**Proteins in conditioned medium of cultured c-Rel knockout mouse hepatocytes (rows 1–152 of 1216)**

Primary hepatocytes from mice lacking c-Rel, a member of the NF-κB transcription factor family, were cultured without stimulation, and proteins were collected from their conditioned medium. The study asks how c-Rel loss alters the proteins hepatocytes release during fibrotic reprogramming.

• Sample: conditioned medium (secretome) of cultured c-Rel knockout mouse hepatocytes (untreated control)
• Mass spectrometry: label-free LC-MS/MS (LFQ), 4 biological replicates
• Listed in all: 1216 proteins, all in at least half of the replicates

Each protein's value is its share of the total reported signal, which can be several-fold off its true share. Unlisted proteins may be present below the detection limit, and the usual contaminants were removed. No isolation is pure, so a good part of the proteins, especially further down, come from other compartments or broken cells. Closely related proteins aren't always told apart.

| Rank | Gene | Protein id | Protein | Amount (%) | Annotated in |
| --- | --- | --- | --- | --- | --- |
| 1 | Clu | Q06890 | Clusterin | 3.9 | secreted and nucleus |
| 2 | Ca3 | P16015 | Carbonic anhydrase 3 | 3.3 | cytoplasm |
| 3 | Cps1 | Q8C196 | Carbamoyl-phosphate synthase [ammonia], mitochondrial | 2.4 | mitochondrion and nucleus |
| 4 | Fn1 | P11276 | Fibronectin | 1.8 | secreted and extracellular space |
| 5 | Fabp1 | P12710 | Fatty acid-binding protein, liver | 1.7 | cytoplasm |
| 6 | Gstm1 | P10649 | Glutathione S-transferase Mu 1 | 1.6 | cytoplasm |
| 7 | Prdx1 | P35700 | Peroxiredoxin-1 | 1.6 | cytoplasm |
| 8 | Gstp1/Gstp2 | P19157 | Glutathione S-transferase P 1 | 1.5 | cytoplasm and mitochondrion |
| 9 | Hspa8 | P63017 | Heat shock cognate 71 kDa protein | 1.5 | cytoplasm and melanosome |
| 10 | Bhmt | O35490 | Betaine--homocysteine S-methyltransferase 1 | 1.4 | cytoplasm and cytosol |
| 11 | Ppia | P17742 | Peptidyl-prolyl cis-trans isomerase A | 1.2 | cytoplasm and secreted |
| 12 | Eno1 | P17182 | Alpha-enolase | 1.1 | cytoplasm and cell membrane |
| 13 | Aldh1a1 | P24549 | Aldehyde dehydrogenase 1A1 | 1.1 | cytoplasm and cytosol |
| 14 | Tkt | P40142 | Transketolase | 0.98 |  |
| 15 | Sod1 | P08228 | Superoxide dismutase [Cu-Zn] | 0.95 | cytoplasm and nucleus |
| 16 | Adh1 | P00329 | Alcohol dehydrogenase 1 | 0.94 | cytoplasm |
| 17 | Tubb4b | P68372 | Tubulin beta-4B chain | 0.92 | cytoplasm and cytoskeleton |
| 18 | Tuba1c | P68373 | Tubulin alpha-1C chain | 0.9 | cytoplasm and cytoskeleton |
| 19 | Ahcy | P50247 | Adenosylhomocysteinase | 0.89 | cytoplasm and melanosome |
| 20 | Prdx6 | O08709 | Peroxiredoxin-6 | 0.88 | cytoplasm and lysosome |
| 21 | Ldha | P06151 | L-lactate dehydrogenase A chain | 0.85 | cytoplasm |
| 22 | Pgk1 | P09411 | Phosphoglycerate kinase 1 | 0.83 | cytoplasm and cytosol |
| 23 | Aldob | Q91Y97 | Fructose-bisphosphate aldolase B | 0.82 | cytoplasm and cytosol |
| 24 | Arg1 | Q61176 | Arginase-1 | 0.8 | cytoplasm and cytoplasmic granule |
| 25 | Eef1a1 | P10126 | Elongation factor 1-alpha 1 | 0.8 | cytoplasm and nucleus |
| 26 | Mup20 | Q5FW60 | Major urinary protein 20 | 0.79 | secreted |
| 27 | Got2 | P05202 | Aspartate aminotransferase, mitochondrial | 0.78 | mitochondrion and cell membrane |
| 28 | Eef2 | P58252 | Elongation factor 2 | 0.75 | cytoplasm and nucleus |
| 29 | Hsp90ab1 | P11499 | Heat shock protein HSP 90-beta | 0.75 | cytoplasm and melanosome |
| 30 | Actn1 | Q7TPR4 | Alpha-actinin-1 | 0.72 | cytoplasm and cytoskeleton |
| 31 | Gsta3 | P30115 | Glutathione S-transferase A3 | 0.7 | cytoplasm |
| 32 | Fah | P35505 | Fumarylacetoacetase | 0.67 |  |
| 33 | Aldh1l1 | Q8R0Y6 | Cytosolic 10-formyltetrahydrofolate dehydrogenase | 0.66 | cytoplasm and cytosol |
| 34 | Cp | Q61147 | Ceruloplasmin | 0.62 | secreted |
| 35 | Flna | Q8BTM8 | Filamin-A | 0.6 | cytoplasm and cell cortex |
| 36 | Ass1 | P16460 | Argininosuccinate synthase | 0.6 | cytoplasm and cytosol |
| 37 | Actn4 | P57780 | Alpha-actinin-4 | 0.59 | nucleus and cytoplasm |
| 38 | Flnb | Q80X90 | Filamin-B | 0.58 | cytoplasm and cell cortex |
| 39 | Vcp | Q01853 | Transitional endoplasmic reticulum ATPase | 0.57 | cytoplasm and cytosol |
| 40 | Nme2 | Q01768 | Nucleoside diphosphate kinase B | 0.56 | cytoplasm and cell projection |
| 41 | Otc | P11725 | Ornithine transcarbamylase, mitochondrial | 0.55 | mitochondrion |
| 42 | Sord | Q64442 | Sorbitol dehydrogenase | 0.54 | mitochondrion and cell projection |
| 43 | Acaa2 | Q8BWT1 | 3-ketoacyl-CoA thiolase, mitochondrial | 0.52 | mitochondrion |
| 44 | Gapdh | P16858 | Glyceraldehyde-3-phosphate dehydrogenase | 0.5 | cytoplasm and cytosol |
| 45 | Ftl1 | P29391 | Ferritin light chain 1 | 0.5 | cytoplasm and cytoplasmic vesicle |
| 46 | Fbp1 | Q9QXD6 | Fructose-1,6-bisphosphatase 1 | 0.48 |  |
| 47 | Tpi1 | P17751 | Triosephosphate isomerase | 0.48 | cytoplasm |
| 48 | Msn | P26041 | Moesin | 0.46 | cell membrane and cytoplasm |
| 49 | Rgn | Q64374 | Regucalcin | 0.45 | cytoplasm |
| 50 | Cltc | Q68FD5 | Clathrin heavy chain 1 | 0.44 | cytoplasmic vesicle membrane and membrane |
| 51 | Lgals1 | P16045 | Galectin-1 | 0.44 | secreted and extracellular space |
| 52 | Dsp | E9Q557 | Desmoplakin | 0.43 | cell junction and desmosome |
| 53 | Tpm3 | P21107 | Tropomyosin alpha-3 chain | 0.43 | cytoplasm and cytoskeleton |
| 54 | Gnmt | Q9QXF8 | Glycine N-methyltransferase | 0.42 | cytoplasm |
| 55 | Me1 | P06801 | NADP-dependent malic enzyme | 0.42 | cytoplasm |
| 56 | Rps27a/Uba52/Ubb/… | P62983 | Ubiquitin-ribosomal protein eS31 fusion protein | 0.42 | cytoplasm and nucleus |
| 57 | Glud1 | P26443 | Glutamate dehydrogenase 1, mitochondrial | 0.41 | mitochondrion and endoplasmic reticulum |
| 58 | Myh9 | Q8VDD5 | Myosin-9 | 0.4 | cytoplasm and cytoskeleton |
| 59 | Pgd | Q9DCD0 | 6-phosphogluconate dehydrogenase, decarboxylating | 0.4 | cytoplasm |
| 60 | Gpi | P06745 | Glucose-6-phosphate isomerase | 0.36 | cytoplasm and secreted |
| 61 | Eif4a1 | P60843 | Eukaryotic initiation factor 4A-I | 0.36 | cytoplasm and perinuclear region |
| 62 | Ywhae | P62259 | 14-3-3 protein epsilon | 0.35 | nucleus and cytoplasm |
| 63 | Mdh1 | P14152 | Malate dehydrogenase, cytoplasmic | 0.34 | cytoplasm and cytosol |
| 64 | Cfl1 | P18760 | Cofilin-1 | 0.34 | nucleus and cytoplasm |
| 65 | Esd | Q9R0P3 | S-formylglutathione hydrolase | 0.33 | cytoplasm and cytoplasmic vesicle |
| 66 | Ywhaz | P63101 | 14-3-3 protein zeta/delta | 0.33 | cytoplasm and melanosome |
| 67 | H4c1 | P62806 | Histone H4 | 0.33 | nucleus and chromosome |
| 68 | Idh1 | O88844 | Isocitrate dehydrogenase [NADP] cytoplasmic | 0.33 | cytoplasm and cytosol |
| 69 | Pfn1 | P62962 | Profilin-1 | 0.32 | cytoplasm and cytoskeleton |
| 70 | Taldo1 | Q93092 | Transaldolase | 0.31 | nucleus and cytoplasm |
| 71 | Rack1 | P68040 | Small ribosomal subunit protein RACK1 | 0.28 | cell membrane and cytoplasm |
| 72 | Krt18 | P05784 | Keratin, type I cytoskeletal 18 | 0.28 | nucleus and cytoplasm |
| 73 | Got1 | P05201 | Aspartate aminotransferase, cytoplasmic | 0.27 | cytoplasm |
| 74 | Asl | Q91YI0 | Argininosuccinate lyase | 0.27 |  |
| 75 | Krt8 | P11679 | Keratin, type II cytoskeletal 8 | 0.27 | cytoplasm and nucleus |
| 76 | Hsp90aa1 | P07901 | Heat shock protein HSP 90-alpha | 0.27 | nucleus and cytoplasm |
| 77 | Mdh2 | P08249 | Malate dehydrogenase, mitochondrial | 0.26 | mitochondrion |
| 78 | Pgam1 | Q9DBJ1 | Phosphoglycerate mutase 1 | 0.26 |  |
| 79 | Txnrd1 | Q9JMH6 | Thioredoxin reductase 1, cytoplasmic | 0.26 | cytoplasm |
| 80 | Uox | P25688 | Uricase | 0.25 | peroxisome and mitochondrion |
| 81 | Akr1a1 | Q9JII6 | Aldo-keto reductase family 1 member A1 | 0.25 | cytoplasm and cytosol |
| 82 | Adh5 | P28474 | Alcohol dehydrogenase class-3 | 0.25 | cytoplasm |
| 83 | Fth1 | P09528 | Ferritin heavy chain | 0.25 | cytoplasm and cytoplasmic vesicle |
| 84 | Selenbp2 | Q63836 | Selenium-binding protein 2 | 0.25 | nucleus and cytoplasm |
| 85 | Pgm1 | Q9D0F9 | Phosphoglucomutase-1 | 0.25 | cytoplasm |
| 86 | Ddt | O35215 | D-dopachrome decarboxylase | 0.25 | cytoplasm |
| 87 | Hspa5 | P20029 | Endoplasmic reticulum chaperone BiP | 0.25 | endoplasmic reticulum and melanosome |
| 88 | P4hb | P09103 | Protein disulfide-isomerase | 0.24 | endoplasmic reticulum and melanosome |
| 89 | Mup2 | P11589 | Major urinary protein 2 | 0.24 | secreted |
| 90 | Myo3a | Q8K3H5 | Myosin-IIIa | 0.24 | cytoplasm and cytoskeleton |
| 91 | Tkfc | Q8VC30 | Triokinase/FMN cyclase | 0.24 |  |
| 92 | Apoe | P08226 | Apolipoprotein E | 0.24 | secreted and extracellular space |
| 93 | Cct3 | P80318 | T-complex protein 1 subunit gamma | 0.24 | cytoplasm |
| 94 | Sardh | Q99LB7 | Sarcosine dehydrogenase, mitochondrial | 0.23 | mitochondrion |
| 95 | Hspa4 | Q61316 | Heat shock 70 kDa protein 4 | 0.23 | cytoplasm |
| 96 | Aldh7a1 | Q9DBF1 | Alpha-aminoadipic semialdehyde dehydrogenase | 0.23 | cytoplasm and cytosol |
| 97 | Wdr1 | O88342 | WD repeat-containing protein 1 | 0.22 | cytoplasm and cytoskeleton |
| 98 | Calr | P14211 | Calreticulin | 0.22 | endoplasmic reticulum and cytoplasm |
| 99 | Hgd | O09173 | Homogentisate 1,2-dioxygenase | 0.22 |  |
| 100 | Acat2 | Q8CAY6 | Acetyl-CoA acetyltransferase, cytosolic | 0.22 | cytoplasm and cytosol |
| 101 | Gsta1/Gsta2 | P13745 | Glutathione S-transferase A1 | 0.21 |  |
| 102 | Uroc1 | Q8VC12 | Urocanate hydratase | 0.21 |  |
| 103 | Jup | Q02257 | Junction plakoglobin | 0.21 | cell junction and adherens junction |
| 104 | Aldoa | P05064 | Fructose-bisphosphate aldolase A | 0.21 | cytoplasm and myofibril |
| 105 | Dbi | P31786 | Acyl-CoA-binding protein | 0.21 | endoplasmic reticulum and Golgi |
| 106 | Gdi2 | Q61598 | Rab GDP dissociation inhibitor beta | 0.21 | cytoplasm and membrane |
| 107 | Lap3 | Q9CPY7 | Cytosol aminopeptidase | 0.21 | cytoplasm |
| 108 | Prdx4 | O08807 | Peroxiredoxin-4 | 0.21 | cytoplasm and endoplasmic reticulum |
| 109 | Pkm | P52480 | Pyruvate kinase PKM | 0.21 | cytoplasm and nucleus |
| 110 | Ywhag | P61982 | 14-3-3 protein gamma | 0.2 | cytoplasm and cytosol |
| 111 | Cat | P24270 | Catalase | 0.2 | peroxisome |
| 112 | Pdia3 | P27773 | Protein disulfide-isomerase A3 | 0.19 | endoplasmic reticulum and melanosome |
| 113 | Pls3 | Q99K51 | Plastin-3 | 0.19 | cytoplasm |
| 114 | Anxa5 | P48036 | Annexin A5 | 0.19 |  |
| 115 | Aco1 | P28271 | Cytoplasmic aconitate hydratase | 0.19 | cytoplasm and cytosol |
| 116 | Rpsa | P14206 | Small ribosomal subunit protein uS2 | 0.18 | cell membrane and cytoplasm |
| 117 | Dmgdh | Q9DBT9 | Dimethylglycine dehydrogenase, mitochondrial | 0.18 | mitochondrion |
| 118 | B2m | P01887 | Beta-2-microglobulin | 0.18 | secreted |
| 119 | Hist1h2bp/H2bc12/H2bc4/… | Q8CGP2 | Histone H2B type 1-P | 0.18 | nucleus and chromosome |
| 120 | Rida | P52760 | 2-iminobutanoate/2-iminopropanoate deaminase | 0.18 | cytoplasm and nucleus |
| 121 | Pygl | Q9ET01 | Glycogen phosphorylase, liver form | 0.17 | cytoplasm and cytosol |
| 122 | Ephx2 | P34914 | Bifunctional epoxide hydrolase 2 | 0.17 | cytoplasm and peroxisome |
| 123 | Hspd1 | P63038 | 60 kDa heat shock protein, mitochondrial | 0.17 | mitochondrion |
| 124 | Ncl | P09405 | Nucleolin | 0.17 | nucleus and nucleolus |
| 125 | Vim | P20152 | Vimentin | 0.17 | cytoplasm and cytoskeleton |
| 126 | Fasn | P19096 | Fatty acid synthase | 0.17 | cytoplasm and melanosome |
| 127 | Psma1 | Q9R1P4 | Proteasome subunit alpha type-1 | 0.16 | cytoplasm and nucleus |
| 128 | Gclc | P97494 | Glutamate--cysteine ligase catalytic subunit | 0.16 |  |
| 129 | Cstb | Q62426 | Cystatin-B | 0.16 | cytoplasm |
| 130 | Hnrnpa1 | P49312 | Heterogeneous nuclear ribonucleoprotein A1 | 0.16 | nucleus and cytoplasm |
| 131 | Psma7 | Q9Z2U0 | Proteasome subunit alpha type-7 | 0.16 | cytoplasm and nucleus |
| 132 | Inmt | P40936 | Indolethylamine N-methyltransferase | 0.16 | cytoplasm |
| 133 | Ces3a | Q63880 | Carboxylesterase 3A | 0.16 | endoplasmic reticulum |
| 134 | Glo1 | Q9CPU0 | Lactoylglutathione lyase | 0.16 |  |
| 135 | Gpx1 | P11352 | Glutathione peroxidase 1 | 0.15 | cytoplasm and mitochondrion |
| 136 | Uba1 | Q02053 | Ubiquitin-like modifier-activating enzyme 1 | 0.15 | cytoplasm and mitochondrion |
| 137 | Ugdh | O70475 | UDP-glucose 6-dehydrogenase | 0.15 |  |
| 138 | Akr1c6 | P70694 | Estradiol 17 beta-dehydrogenase 5 | 0.15 |  |
| 139 | Tagln2 | Q9WVA4 | Transgelin-2 | 0.15 |  |
| 140 | Cth | Q8VCN5 | Cystathionine gamma-lyase | 0.15 | cytoplasm |
| 141 | Arhgdia | Q99PT1 | Rho GDP-dissociation inhibitor 1 | 0.15 | cytoplasm |
| 142 | Gsr | P47791 | Glutathione reductase, mitochondrial | 0.15 | mitochondrion and cytoplasm |
| 143 | Txn | P10639 | Thioredoxin | 0.14 | nucleus and cytoplasm |
| 144 | Tpt1 | P63028 | Translationally-controlled tumor protein | 0.14 | cytoplasm |
| 145 | Tubb5 | P99024 | Tubulin beta-5 chain | 0.14 | cytoplasm and cytoskeleton |
| 146 | Lasp1 | Q61792 | LIM and SH3 domain protein 1 | 0.14 | cytoplasm and cell cortex |
| 147 | Rps3 | P62908 | Small ribosomal subunit protein uS3 | 0.14 | cytoplasm and nucleus |
| 148 | Psma6 | Q9QUM9 | Proteasome subunit alpha type-6 | 0.14 | cytoplasm and nucleus |
| 149 | Ppa1 | Q9D819 | Inorganic pyrophosphatase | 0.13 | cytoplasm |
| 150 | Anxa2 | P07356 | Annexin A2 | 0.13 | secreted and extracellular space |
| 151 | Ran | P62827 | GTP-binding nuclear protein Ran | 0.13 | nucleus and cytoplasm |
| 152 | Psma5 | Q9Z2U1 | Proteasome subunit alpha type-5 | 0.13 | cytoplasm and nucleus |

Abundant cytosolic and mitochondrial liver enzymes appear alongside secreted proteins. Clusterin, fibronectin and ceruloplasmin are secreted, whereas carbonic anhydrase 3, Cps1 and Fabp1 probably reach the medium through leakage. Urea cycle enzymes (Cps1, Arg1, Otc, Ass1) mark the cells as hepatocytes.